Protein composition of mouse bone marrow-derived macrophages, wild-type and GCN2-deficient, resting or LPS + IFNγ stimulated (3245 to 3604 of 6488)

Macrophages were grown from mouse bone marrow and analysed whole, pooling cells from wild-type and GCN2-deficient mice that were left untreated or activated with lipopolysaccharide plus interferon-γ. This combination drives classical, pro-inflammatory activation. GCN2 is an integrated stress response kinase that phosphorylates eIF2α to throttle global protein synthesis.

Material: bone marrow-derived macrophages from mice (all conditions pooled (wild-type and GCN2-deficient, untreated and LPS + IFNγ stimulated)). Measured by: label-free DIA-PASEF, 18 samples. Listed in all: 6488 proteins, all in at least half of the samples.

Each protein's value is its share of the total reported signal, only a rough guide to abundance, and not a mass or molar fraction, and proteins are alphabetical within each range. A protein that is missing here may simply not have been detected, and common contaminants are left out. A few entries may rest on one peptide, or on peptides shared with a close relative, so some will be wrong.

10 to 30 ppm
0610009B22Rik RIKEN cDNA 0610009B22 gene
2210010C04Rik RIKEN cDNA 2210010C04 gene
A26c3 ANKRD26-like family C, member 3
Aamp Angio-associated migratory protein
Aatf Protein AATF
Abca7 ATP-binding cassette sub-family A member 7
Abcb6 ATP-binding cassette sub-family B member 6
Abhd11 sn-1-specific diacylglycerol lipase ABHD11
Acbd5 Acyl-CoA-binding domain-containing protein 5
Acot11 Acyl-coenzyme A thioesterase 11
Adam8 Disintegrin and metalloproteinase domain-containing protein 8
Adpgk ADP-dependent glucokinase
Agap3 Arf-GAP with GTPase, ANK repeat and PH domain-containing protein 3
Agpat3 1-acyl-sn-glycerol-3-phosphate acyltransferase gamma
Agpat4 1-acyl-sn-glycerol-3-phosphate acyltransferase delta
Akt1s1 Proline-rich AKT1 substrate 1
Amfr E3 ubiquitin-protein ligase AMFR
Anapc7 Anaphase-promoting complex subunit 7
Ankle2 Ankyrin repeat and LEM domain-containing protein 2
Ankrd13a Ankyrin repeat domain-containing protein 13A
Aoah Acyloxyacyl hydrolase
Ap1g2 AP-1 complex subunit gamma-like 2
Apip Methylthioribulose-1-phosphate dehydratase
Arg1 Arginase-1
Arhgap27 Rho GTPase-activating protein 27
Arhgap4 Rho GTPase-activating protein 4
Arid1b AT-rich interactive domain-containing protein 1B
Arln Sarcoplasmic/endoplasmic reticulum calcium ATPase regulator ARLN
Armc1 Armadillo repeat-containing protein 1
Ascc1 Activating signal cointegrator 1 complex subunit 1
Atg16l1 Autophagy-related protein 16-1
Atl2 Atlastin-2
Atp6v0a2 V-type proton ATPase 116 kDa subunit a 2
Atp7a P-type Cu(+) transporter
Atp8a1 Phospholipid-transporting ATPase IA
B4galt7 Beta-1,4-galactosyltransferase 7
Bag3 BAG family molecular chaperone regulator 3
Bcap29 B-cell receptor-associated protein 29
Bckdk Branched-chain alpha-ketoacid dehydrogenase kinase
Bdh1 D-beta-hydroxybutyrate dehydrogenase, mitochondrial
Bloc1s4 Biogenesis of lysosome-related organelles complex 1 subunit 4
Bltp3b Bridge-like lipid transfer protein family member 3B
Bmp2k BMP-2-inducible protein kinase
Bnip2 BCL2/adenovirus E1B 19 kDa protein-interacting protein 2
Bola1 BolA-like protein 1
Bop1 Ribosome biogenesis protein BOP1
Brd4 Bromodomain-containing protein 4
Bscl2 Seipin
Carnmt1 Carnosine N-methyltransferase
Ccdc86 Coiled-coil domain-containing protein 86
Ccr5 C-C chemokine receptor type 5
Cd200 OX-2 membrane glycoprotein
Cd86 T-lymphocyte activation antigen CD86
Cdc42se2 CDC42 small effector protein 2
Cdk1 Cyclin-dependent kinase 1
Cdk9 Cyclin-dependent kinase 9
Cemip2 Cell surface hyaluronidase
Cfdp1 Craniofacial development protein 1
Chtop Chromatin target of PRMT1 protein
Clptm1l Lipid scramblase CLPTM1L
Clpx ATP-dependent clpX-like chaperone, mitochondrial
Cnn2 Calponin-2
Cnnm3 Metal transporter CNNM3
Coa7 Cytochrome c oxidase assembly factor 7
Cog1 Conserved oligomeric Golgi complex subunit 1
Cog3 Component of oligomeric Golgi complex 3
Cog4 Conserved oligomeric Golgi complex subunit 4
Col4a1 Collagen alpha-1(IV) chain
Cops7b COP9 signalosome complex subunit 7b
Cops8 COP9 signalosome complex subunit 8
Cpped1 Serine/threonine-protein phosphatase CPPED1
Cpsf1 Cleavage and polyadenylation specificity factor subunit 1
Cript Cysteine-rich PDZ-binding protein
Cryz Quinone oxidoreductase
Ctdp1 RNA polymerase II subunit A C-terminal domain phosphatase
Ctdsp1 Carboxy-terminal domain RNA polymerase II polypeptide A small phosphatase 1
Ctnna1 Catenin alpha-1
Ctps1 CTP synthase 1
Ctsg Cathepsin G
Cux1 Homeobox protein cut-like
Cxcl10 C-X-C motif chemokine 10
Cxcl9 C-X-C motif chemokine 9
Cyfip2 Cytoplasmic FMR1-interacting protein 2
Ddx18 ATP-dependent RNA helicase DDX18
Ddx3y ATP-dependent RNA helicase DDX3Y
Ddx47 Probable ATP-dependent RNA helicase DDX47
Ddx54 ATP-dependent RNA helicase DDX54
Dhodh Dihydroorotate dehydrogenase (quinone), mitochondrial
Dhx16 RNA helicase
Dhx29 ATP-dependent RNA helicase DHX29
Dis3 Exosome complex exonuclease RRP44
Dis3l2 DIS3-like exonuclease 2
Dnaja3 DnaJ homolog subfamily A member 3, mitochondrial
Dnajb14 DnaJ homolog subfamily B member 14
Dnajb4 DnaJ homolog subfamily B member 4
Dnajc19 Mitochondrial import inner membrane translocase subunit TIM14
Dynlt1 Dynein light chain Tctex-type 1
Ech1 Delta(3,5)-Delta(2,4)-dienoyl-CoA isomerase, mitochondrial
Efr3a Protein EFR3 homolog A
Ei24 Etoposide-induced protein 2.4
Elp3 Elongator complex protein 3
Elp4 Elongator complex protein 4
Emc6 ER membrane protein complex subunit 6
Eml4 Echinoderm microtubule-associated protein-like 4
Eng Endoglin
Eny2 Transcription and mRNA export factor ENY2
Ephb2/Epha7 Ephrin type-B receptor 2
Epn2 Epsin-2
Eps8 Epidermal growth factor receptor kinase substrate 8
Ergic3 Endoplasmic reticulum-Golgi intermediate compartment protein 3
Exoc6 Exocyst complex component 6
Exosc7 Exosome complex exonuclease RRP42
Faim Fas apoptotic inhibitory molecule 1
Fam241a Uncharacterized protein FAM241A
Fam98c Family with sequence similarity 98, member C
Fbn1 Fibrillin-1
Fgl2 Fibroleukin
Fhip2a FHF complex subunit HOOK interacting protein 2A
Fhip2b FHF complex subunit HOOK-interacting protein 2B
Fhod1 FH1/FH2 domain-containing protein 1
Fmnl3 Formin-like protein 3
Fmo5 Flavin-containing monooxygenase 5
Frmd8 FERM domain-containing protein 8
Galnt1 Polypeptide N-acetylgalactosaminyltransferase 1
Gapdhs Glyceraldehyde-3-phosphate dehydrogenase, testis-specific
Gcat 2-amino-3-ketobutyrate coenzyme A ligase, mitochondrial
Gch1 GTP cyclohydrolase 1
Gipc1 PDZ domain-containing protein GIPC1
Git1 ARF GTPase-activating protein GIT1
Golt1b Vesicle transport protein GOT1B
Gpkow G-patch domain and KOW motifs-containing protein
Gstk1 Glutathione S-transferase kappa 1
Gstz1 Maleylacetoacetate isomerase
Gtf2a1 Transcription initiation factor IIA subunit 1
Gtf2a2 Transcription initiation factor IIA subunit 2
Gtf2i General transcription factor II-I
Hcfc2 Host cell factor 2
Hectd3 E3 ubiquitin-protein ligase HECTD3
Helb DNA helicase B
Higd1a HIG1 domain family member 1A, mitochondrial
Hmgcs1 Hydroxymethylglutaryl-CoA synthase, cytoplasmic
Hook3 Protein Hook homolog 3
Hspa14 Heat shock 70 kDa protein 14
Htatsf1 17S U2 SnRNP complex component HTATSF1
Hypk Huntingtin-interacting protein K
Ifngr1 Interferon gamma receptor 1
Igf2bp2 Insulin-like growth factor 2 mRNA-binding protein 2
Il16 Pro-interleukin-16
Impa2 Inositol monophosphatase 2
Inpp5b Type II inositol 1,4,5-trisphosphate 5-phosphatase
Inpp5k Inositol polyphosphate 5-phosphatase K
Irf8 Interferon regulatory factor 8
Irf9 Interferon regulatory factor 9
Itch E3 ubiquitin-protein ligase Itchy
Jpt1 Jupiter microtubule associated homolog 1
Kctd12b Potassium channel tetramerisation domain-containing 12b
Kgd4 Alpha-ketoglutarate dehydrogenase component 4
Kif16b Kinesin-like protein KIF16B
Klc2 Kinesin light chain
Lancl1 Glutathione S-transferase LANCL1
Lclat1 Lysocardiolipin acyltransferase 1
Lpp Lipoma-preferred partner homolog
Lss Lanosterol synthase
Lst1 Leukocyte-specific transcript 1 protein
Ltn1 E3 ubiquitin-protein ligase listerin
Luc7l Putative RNA-binding protein Luc7-like 1
Maea E3 ubiquitin-protein transferase MAEA
Mblac2 Acyl-coenzyme A thioesterase MBLAC2
Mccc2 Methylcrotonoyl-CoA carboxylase beta chain, mitochondrial
Mcts2 Malignant T-cell-amplified sequence 2
Mecom Histone-lysine N-methyltransferase MECOM
Mfsd5 Molybdate-anion transporter
Mia2 Melanoma inhibitory activity protein 2
Mindy3 Ubiquitin carboxyl-terminal hydrolase MINDY-3
Mmp14 Matrix metalloproteinase-14
Morf4l1 Mortality factor 4-like protein 1
Mrpl10 Large ribosomal subunit protein uL10m
Mrpl11 Large ribosomal subunit protein uL11m
Mrpl13 Large ribosomal subunit protein uL13m
Mrpl21 Large ribosomal subunit protein bL21m
Mrpl24 Large ribosomal subunit protein uL24m
Mrpl38 Large ribosomal subunit protein mL38
Mrps18c Small ribosomal subunit protein bS18m
Mrps27 Small ribosomal subunit protein mS27
Mrps30 Large ribosomal subunit protein mL65
Mrps9 Small ribosomal subunit protein uS9m
Mtnd4 NADH-ubiquinone oxidoreductase chain 4
Mvb12a Multivesicular body subunit 12A
Naa20 N-alpha-acetyltransferase 20
Nab2 NGFI-A-binding protein 2
Naprt Nicotinate phosphoribosyltransferase
Nat10 RNA cytidine acetyltransferase
Ndrg2 Protein NDRG2
Ndufaf3 NADH dehydrogenase [ubiquinone] 1 alpha subcomplex assembly factor 3
Ndufb4 NADH dehydrogenase [ubiquinone] 1 beta subcomplex subunit 4
Nelfcd Negative elongation factor D
Nemf Ribosome quality control complex subunit NEMF
Nenf Neudesin
Nfam1 NFAT activation molecule 1
Nfib Nuclear factor 1 B-type
Ngly1 Peptide-N(4)-(N-acetyl-beta-glucosaminyl)asparagine amidase
Nipbl Nipped-B-like protein
Nkiras2 NF-kappa-B inhibitor-interacting Ras-like protein 2
Nob1 RNA-binding protein NOB1
Nol6 Nucleolar protein 6
Nol9 Polynucleotide 5'-hydroxyl-kinase NOL9
Nrm Nurim
Nudcd2 NudC domain-containing protein 2
Nudt16l1 Tudor-interacting repair regulator protein
Nup153 Nuclear pore complex protein Nup153
Nup58 Nucleoporin p58/p45
Nup88 Nuclear pore complex protein Nup88
Ormdl2 ORM1-like protein 2
P10404 MLV-related proviral Env polyprotein
Pals2 Protein PALS2
Paox Peroxisomal N(1)-acetyl-spermine/spermidine oxidase
Papss2 Bifunctional 3'-phosphoadenosine 5'-phosphosulfate synthase 2
Parp10 Protein mono-ADP-ribosyltransferase PARP10
Parp4 Protein mono-ADP-ribosyltransferase PARP4
Pc Pyruvate carboxylase, mitochondrial
Pex5 Peroxisomal targeting signal 1 receptor
Pggt1b Geranylgeranyl transferase type-1 subunit beta
Pgpep1 Pyroglutamyl-peptidase 1
Pgs1 CDP-diacylglycerol--glycerol-3-phosphate 3-phosphatidyltransferase, mitochondrial
Pigg GPI ethanolamine phosphate transferase 2
Pir Pirin
Pitpnc1 Cytoplasmic phosphatidylinositol transfer protein 1
Pkn2 Serine/threonine-protein kinase N2
Plcl2 Inactive phospholipase C-like protein 2
Pld1 Phospholipase D1
Plrg1 Pleiotropic regulator 1
Pnkd Probable thioesterase PNKD
Pole3 DNA polymerase epsilon subunit 3
Polr2h DNA-directed RNA polymerases I, II, and III subunit RPABC3
Polr2j DNA-directed RNA polymerase II subunit RPB11
Ppfia1 Ppfia1 protein
Ppil4 Peptidyl-prolyl cis-trans isomerase-like 4
Ppm1b Protein-serine/threonine phosphatase
Pqbp1 Polyglutamine-binding protein 1
Prkar2a cAMP-dependent protein kinase type II-alpha regulatory subunit
Prkx cAMP-dependent protein kinase catalytic subunit PRKX
Prorsd1 Prolyl-tRNA synthetase associated domain-containing protein 1
Prpf38b Pre-mRNA-splicing factor 38B
Prps2 Ribose-phosphate pyrophosphokinase 2
Prune1 Exopolyphosphatase PRUNE1
Prxl2b Prostamide/prostaglandin F synthase
Psip1 PC4 and SFRS1-interacting protein
Psmf1 Proteasome inhibitor PI31 subunit
Psmg3 Proteasome assembly chaperone 3
Ptges Prostaglandin E synthase
Ptrh2 Peptidyl-tRNA hydrolase 2, mitochondrial
Pxk PX domain-containing protein kinase-like protein
Rab29 Ras-related protein Rab-7L1
Rabac1 Prenylated Rab acceptor protein 1
Rabggtb Geranylgeranyl transferase type-2 subunit beta
Rad50 DNA repair protein RAD50
Ramac RNA guanine-N7 methyltransferase activating subunit
Ranbp10 Ran-binding protein 10
Rasgef1b Ras-GEF domain-containing family member 1B
Rbbp5 Retinoblastoma-binding protein 5
Rbm26 RNA-binding protein 26
Rbm42 RNA-binding protein 42
Rdh14 Retinol dehydrogenase 14
Resf1 Retroelement silencing factor 1
Retreg2 Reticulophagy regulator 2
Retreg3 Reticulophagy regulator 3
Rimoc1 RAB7A-interacting MON1-CCZ1 complex subunit 1
Rpl29 Large ribosomal subunit protein eL29
Rpl7l1 Large ribosomal subunit protein uL30-like 1
Rpp38 Ribonuclease P protein subunit p38
S100a1 Protein S100
Saa3 Serum amyloid A-3 protein
Safb2 Scaffold attachment factor B2
Sar1b Small COPII coat GTPase SAR1B
Saraf Store-operated calcium entry-associated regulatory factor
Sash3 SAM and SH3 domain-containing protein 3
Sbno1 Protein strawberry notch homolog 1
Sec16a Protein transport protein Sec16A
Selenof Selenoprotein F
Septin6 Septin-6
Serpinb8 Serpin B8
Serpinb9b R86
Sf3b4 Splicing factor 3B subunit 4
Sidt2 SID1 transmembrane family member 2
Sin3a Paired amphipathic helix protein Sin3a
Slc25a45 Solute carrier family 25 member 45
Slc30a7 Zinc transporter 7
Slc38a7 Sodium-coupled neutral amino acid transporter 7
Slc46a3 Lysosomal proton-coupled steroid conjugate and bile acid symporter SLC46A3
Slc9a9 Sodium/hydrogen exchanger 9
Slmap Sarcolemmal membrane-associated protein
Smarcd1 SWI/SNF-related matrix-associated actin-dependent regulator of chromatin subfamily D member 1
Smc4 Structural maintenance of chromosomes protein 4
Smim15 Small integral membrane protein 15
Smim7 Small integral membrane protein 7
Smpd4 Sphingomyelin phosphodiesterase 4
Snapin SNARE-associated protein Snapin
Snf8 Vacuolar-sorting protein SNF8
Snrpc U1 small nuclear ribonucleoprotein C
Snx15 Sorting nexin-15
Spast Spastin
Sphk2 Sphingosine kinase 2
Spryd4 SPRY domain-containing protein 4
Srbd1 S1 RNA-binding domain-containing protein 1
Ssu72 RNA polymerase II subunit A C-terminal domain phosphatase SSU72
Stam Signal transducing adapter molecule 1
Stim1 Stromal interaction molecule 1
Stx2 Syntaxin-2
Swi5 DNA repair protein SWI5 homolog
Synj2bp Synaptojanin-2-binding protein
Taco1 Translational activator of cytochrome c oxidase 1
Tapbpl Tapasin-related protein
Tbc1d9 TBC1 domain family member 9
Tbck TBC domain-containing protein kinase-like protein
Tbrg4 FAST kinase domain-containing protein 4
Tdrd7 Tudor domain-containing protein 7
Tex10 Testis-expressed protein 10
Tex2 Testis-expressed protein 2
Tgfbi Transforming growth factor-beta-induced protein ig-h3
Thoc3 THO complex subunit 3
Thoc6 THO complex subunit 6 homolog
Tifa TRAF-interacting protein with FHA domain-containing protein A
Timm22 Mitochondrial import inner membrane translocase subunit Tim22
Tlr3 Toll-like receptor 3
Tmem135 Transmembrane protein 135
Tnpo2 Transportin-2
Tor1b Torsin-1B
Tpx2 Targeting protein for Xklp2
Trappc9 Trafficking protein particle complex subunit 9
Trim12a Tripartite motif-containing protein 12A
Trip11 Thyroid hormone receptor interactor 11
Trmt5 tRNA (guanine(37)-N(1))-methyltransferase
Tspan3 Tetraspanin-3
Ttc1 Tetratricopeptide repeat protein 1
Ttc27 Tetratricopeptide repeat protein 27
Tubal3 Tubulin alpha chain-like 3
Txlna Alpha-taxilin
Uba3 NEDD8-activating enzyme E1 catalytic subunit
Ube2e1 Ubiquitin-conjugating enzyme E2 E1
Ube2h Ubiquitin-conjugating enzyme E2 H
Ube2v2 Ubiquitin-conjugating enzyme E2 variant 2
Ube3c Ubiquitin-protein ligase E3C
Ubl4a Ubiquitin-like protein 4A
Uckl1 Uridine-cytidine kinase-like 1
Usp3 Ubiquitin carboxyl-terminal hydrolase 3
Washc3 WASH complex subunit 3
Wdr36 WD repeat domain 36
Wdr43 WD repeat-containing protein 43
Wdr55 WD repeat-containing protein 55
Wdr70 WD repeat-containing protein 70
Xpot Exportin-T
Ythdf2 YTH domain-containing family protein 2
Zdhhc13 Palmitoyltransferase ZDHHC13
Zdhhc20 Palmitoyltransferase ZDHHC20
Zeb2 Zinc finger E-box-binding homeobox 2
Zfp36 mRNA decay activator protein ZFP36
Zmat2 Zinc finger matrin-type protein 2
Znrd2 Protein ZNRD2
Zswim8 Zinc finger SWIM domain-containing protein 8
Zzef1 Zinc finger ZZ-type and EF-hand domain-containing protein 1